## Nonpolar metabolites and lipids in blood plasma of AppNL-G-F knock-in mice given oral saline

Plasma from 7-month-old AppNL-G-F mice of both sexes, given saline by mouth five times a week for four months, was analysed by reversed-phase liquid chromatography with time-of-flight mass spectrometry. These knock-in mice carry a humanized App gene with three familial Alzheimer's mutations and develop amyloid plaques in the brain. Phospholipids were removed with a cartridge during extraction, so the panel covers mainly sterols, free fatty acids, acylcarnitines, bile acids and related compounds.

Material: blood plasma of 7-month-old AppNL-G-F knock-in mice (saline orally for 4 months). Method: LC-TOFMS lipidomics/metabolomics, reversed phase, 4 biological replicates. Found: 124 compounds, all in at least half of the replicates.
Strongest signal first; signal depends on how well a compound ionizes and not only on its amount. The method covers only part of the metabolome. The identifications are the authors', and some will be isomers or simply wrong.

Cholesterol; Oleic acid; Palmitic acid; alpha-Tocopherol; Cholesterol sulfate; Taurocholic acid; Arachidonic acid; DHA.
Linoleic acid; CAR 18:1; Cholic acid; Taurochenodeoxycholic acid; CAR 16:0; Palmitoleic acid; CAR 18:2; EPA.
Campesterol; Tauroursodeoxycholic acid; Deoxycholic acid; Oleoyl ethanolamide; Taurodeoxycholic acid; Palmitoylethanolamide; Stearic acid; FA 18:3.
Retinol; Indole-3-carboxaldehyde; FA 22:5; CAR 18:0; CAR 16:1; Stearoyl ethanolamide; 2-Arachidonoylglycerol; Sitosterol.
CAR 14:1; NAE 18:2; CAR 14:0; FA 20:1; Dihomo-gamma-linolenic acid; Myristic acid; FA 22:4; FA 20:3.
5alpha-Cholestan-3-one; 20alpha-Hydroxyprogesterone; Stigmasterol; Ricinoleic acid; CAR 16:2; CAR 20:1; FA 20:2; Progesterone.
CAR 12:0; 5-Methoxyindoleacetic acid; NAE 22:6; Dethiobiotin; Sphingosine; Heptadecanoic acid; Zeaxanthin; CAR 14:2.
Cycloartenol or Lanosterol; Sphinganine; CAR 12:1; gamma-Tocopherol; FA 17:1; Hyodeoxycholic acid; Daidzein; 21-Deoxycortisol.
AEA 22:4; SM 18:1;O2/16:0; FA 24:5; 15(S)-HETE; CAR 20:0; PC 18:0/18:0; Anandamide; Ursodeoxycholic acid.
Erucic acid; Glycitein; CAR 17:0; 4-Androstene-3,17-dione; CAR 22:0; N-Acetylsphingosine; CAR 17:1; Arachidic acid.
FA 19:1; Glycocholic acid; CAR 15:0; FA 24:1; CAR 13:1; 11,14-Eicosadienoic acid; Pentadecanoic acid; 17alpha-Hydroxyprogesterone.
FA 16:2; Lutein; Stearidonic acid; FA 19:0; CAR 10:0; LPC 14:0; Lithocholic acid; Chenodeoxycholic acid.
Thyroxine; FA 14:1; Genistein; Phytosphingosine; Kynurenic acid; 3-Hydroxytetradecanoic acid; Taurolithocholic acid; FA 22:3.
FA 17:0; 20alpha-Hydroxycholesterol; Ethyl arachidonate; Behenic acid; Testosterone; LTB4; LPC 24:0; FA 24:4.
FA 12:0; FA 16:3; FA 14:2; FA 19:2; FA 15:0; Riboflavin; FA 22:2; FA 17:2.
FA 24:0; PE 16:0_16:0; Quercetin; Etiocholanolone glucuronide.

Cholesterol leads the list, followed by free oleic and palmitic acids and alpha-tocopherol. Taurine-conjugated bile acids such as taurocholic, taurochenodeoxycholic and tauroursodeoxycholic acid rank prominently, consistent with mice conjugating bile acids mainly to taurine. Phospholipids are underrepresented because of the removal step.